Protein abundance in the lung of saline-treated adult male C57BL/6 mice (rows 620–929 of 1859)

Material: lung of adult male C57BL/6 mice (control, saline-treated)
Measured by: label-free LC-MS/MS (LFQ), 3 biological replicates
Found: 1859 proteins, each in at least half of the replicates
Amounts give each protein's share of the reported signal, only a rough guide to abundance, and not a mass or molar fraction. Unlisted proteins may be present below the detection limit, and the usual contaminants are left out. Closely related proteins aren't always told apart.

gene	amount (ppm)	found in
S100g	200	3/3
Ddah2	200	3/3
Septin11	200	3/3
Sec61a1/Sec61a2	200	3/3
Kpnb1	200	3/3
Cttn	200	3/3
Tmed9	200	3/3
Acot7	200	3/3
Decr1	200	3/3
Rpl10/Rpl10l	200	3/3
Limch1	200	3/3
Cct7	200	3/3
Mthfd1	200	3/3
Serpinb9	200	3/3
Psma3	200	3/3
Cand1	200	3/3
Hspa4	200	3/3
Eef1b	200	3/3
Hyou1	200	3/3
Esyt1	200	3/3
Ube2l3	200	3/3
Aldh4a1	200	3/3
Gucy1b1	190	3/3
Psma6	190	3/3
Kif5b	190	3/3
Slc25a1	190	3/3
Acot2/Acot1	190	3/3
Ivd	190	3/3
Psme2	190	3/3
Akr1a1	190	3/3
Ak1	190	3/3
Nap1l1	190	3/3
Psap	190	3/3
Fus	190	3/3
Evpl	190	2/3
Prkg1	190	3/3
Atp5me	190	3/3
Cyc1	190	3/3
Akr1c14	190	3/3
Immt	190	3/3
Tbca	190	3/3
Galk1	190	3/3
Snx3	190	3/3
Tmpo	190	3/3
Spr	190	3/3
Vps29	190	3/3
Vwa5a	190	3/3
Rad23b	180	3/3
Srsf6	180	3/3
Serpina1d	180	3/3
Hnrnpl	180	3/3
Itga3	180	3/3
Scarb2	180	3/3
Myl9	180	3/3
Fgg	180	3/3
Lmnb2	180	3/3
Atp5mg	180	3/3
Rab14	180	3/3
Pacsin2	180	3/3
Aldh1a7	180	3/3
Ubtf	180	3/3
Tpd52l2	180	3/3
Gpx4	180	3/3
Col1a1	180	3/3
Cltb	180	3/3
Col6a1	180	3/3
Tjp2	180	3/3
Ptgr1	180	3/3
Nipsnap2	180	3/3
Myadm	180	3/3
Myof	180	3/3
Mapre1	180	3/3
Psma7/Psma8	180	3/3
Cmpk1	180	3/3
Copa	180	3/3
Rpl21	180	3/3
Psmb1	180	3/3
Picalm	180	3/3
Mapk3	170	3/3
Cyrib	170	3/3
Gpd1l	170	3/3
Col6a2	170	3/3
Erp44	170	3/3
Banf1	170	3/3
Pafah1b2	170	3/3
Cpne1	170	3/3
Ostf1	170	3/3
Macf1	170	3/3
Dpp4	170	3/3
Cct2	170	3/3
Chchd3	170	3/3
Ifitm3	170	3/3
Hnrnph1	170	3/3
Scn7a	170	3/3
Ganab	170	3/3
Phb1	170	3/3
Pa2g4	170	3/3
Rbp1	170	3/3
Capg	170	3/3
Dnm2	170	3/3
Sod3	170	3/3
Gnas	170	3/3
Prpf19	170	3/3
Psmb4	170	3/3
Rab35	170	3/3
Cyfip1	170	3/3
Thbs1	170	3/3
G6pdx	160	3/3
Rpl15	160	3/3
Ppp2ca	160	3/3
Oxct1	160	3/3
Ca4	160	3/3
Mpz	160	3/3
Hp	160	3/3
Lyve1	160	3/3
Snx2	160	3/3
Nid1	160	3/3
Dync1i2	160	3/3
Sbds	160	3/3
Khsrp	160	3/3
Hspg2	160	3/3
Atp6v1e1	160	3/3
Cstb	160	3/3
Lamc1	160	3/3
Hspa1a/Hspa1b	160	3/3
Npc2	160	3/3
Ap1g1	160	3/3
Efhd2	160	3/3
Acadm	160	3/3
Atl3	160	3/3
Snca/Sncb	160	3/3
Comt	160	3/3
Psmb6	160	3/3
Tars1	150	3/3
Psmb7	150	2/3
Sumo2	150	2/3
Ckm	150	3/3
Prkar2a	150	3/3
Pgls	150	3/3
Hopx	150	3/3
Ranbp1	150	3/3
Elmo1	150	3/3
Cd93	150	3/3
Pafah1b1	150	3/3
Niban1	150	3/3
Lrrc59	150	3/3
Pdha1	150	3/3
Rps24	150	3/3
Abhd14b	150	3/3
Pdcd6ip	150	3/3
Gucy1a1	150	3/3
Rpl37a	150	3/3
Psmb8	150	3/3
Rbm8a	150	3/3
Ctsz	150	2/3
Dync1li2	150	3/3
Eef1d	150	3/3
Set	150	3/3
Acot13	150	2/3
Hk1	150	3/3
Cd34	150	3/3
Akap5	150	3/3
Qdpr	150	3/3
Tpp1	150	3/3
Camk2d	150	3/3
Fdps	150	3/3
Rps14	150	3/3
Hpcal1	140	3/3
Eif4b	140	3/3
Srsf7	140	3/3
Impa1	140	3/3
Cdh5	140	3/3
Rab2a/Rab2b	140	3/3
Ahcyl2	140	3/3
Pon1	140	3/3
Psmb5	140	3/3
M6pr	140	3/3
Rbmxl1	140	3/3
Nap1l4	140	3/3
Cisd1	140	3/3
Fkbp4	140	3/3
Ap1b1	140	3/3
Top2b	140	3/3
Atp2b1	140	3/3
Gsta1/Gsta2	140	3/3
Nars1	140	3/3
Rrbp1	140	3/3
Eif3e	140	3/3
Dnpep	140	3/3
H2-D1	140	3/3
Atp5pd	140	3/3
Rpn2	140	3/3
Hsd17b12	140	3/3
Lpp	140	3/3
Pabpc1	140	3/3
Slc25a11	140	3/3
Aldh3a2	140	3/3
Tra2b	140	3/3
Nono	140	3/3
Hmgb2	130	3/3
Stk24/Stk26/Stk25	130	3/3
Psmd14	130	3/3
Elavl1	130	3/3
Cds2	130	3/3
Sord	130	3/3
Macroh2a2	130	3/3
Rab1b	130	3/3
Cavin3	130	3/3
Afg3l2	130	2/3
Psmd4	130	3/3
Slc25a10	130	3/3
Snrpg	130	3/3
Arhgdib	130	3/3
Ctsb	130	3/3
Eprs1	130	3/3
Vapb	130	3/3
Atic	130	3/3
Atp1b3	130	3/3
Snx6	130	3/3
Ces1c	130	3/3
Aldh9a1	130	3/3
Mbnl2/Mbnl1/Mbnl3	130	3/3
Acadvl	130	3/3
Srsf1	130	3/3
Slc25a24	130	3/3
Trim28	130	3/3
Arf5	130	3/3
Dnaja2	130	3/3
Cryab	120	3/3
Kank2	120	3/3
Akap12	120	3/3
Rab5a	120	3/3
Grhpr	120	3/3
Apmap	120	3/3
Rtn4	120	3/3
Pitpna	120	3/3
Aifm1	120	3/3
Rbm14	120	3/3
Arrb1	120	3/3
Psmd13	120	3/3
Adsl	120	3/3
Lims2	120	3/3
Plin3	120	3/3
Eif1a	120	3/3
Ttr	120	3/3
Dpysl3	120	3/3
Flnb	120	3/3
Ruvbl2	120	3/3
Ndufa13	120	3/3
Septin9	120	3/3
Stom	120	3/3
Gstt3	120	3/3
Arcn1	120	3/3
Pdlim5	120	3/3
Pea15	120	3/3
Enpep	120	3/3
Acsl5	120	3/3
Ddx3x/D1Pas1	120	3/3
Copg1	120	3/3
Psmd8	120	3/3
Scamp1	120	2/3
Ptgis	120	3/3
Capn1	120	3/3
Sf3a1	120	3/3
Rab18	120	3/3
Sec11a	120	3/3
Maob	120	3/3
Rps17	120	3/3
Lman1	120	3/3
Ssb	120	3/3
Usp5	120	3/3
Sorbs3	120	3/3
Cbr3	120	3/3
Nme1	120	3/3
Nckap1	120	3/3
Lxn	110	3/3
Dnajc8	110	3/3
Pdhb	110	3/3
Itgb2	110	3/3
Erlin2/Erlin1	110	3/3
Dhx9	110	3/3
Fbrsl1	110	2/3
Myo6	110	3/3
Eif3f	110	3/3
Rasip1	110	3/3
Sars1	110	3/3
Sec13	110	3/3
Gpx3	110	3/3
Aco1	110	3/3
Tmx1	110	3/3
Cdc37	110	3/3
H6pd	110	3/3
Gsr	110	3/3
Gstk1	110	3/3
Ddb1	110	3/3
Lpcat1	110	3/3
Eml2	110	3/3
Lamp2	110	3/3
Ndufb10	110	3/3
Serpinb1a	110	3/3
Lman2	110	3/3
Tfg	110	3/3
Src	110	3/3
Snrnp70	110	3/3
Ppid	110	3/3
Surf4	110	3/3
Add3	110	3/3
Acadsb	110	3/3
Eif3l	110	3/3
Rpl36a	110	3/3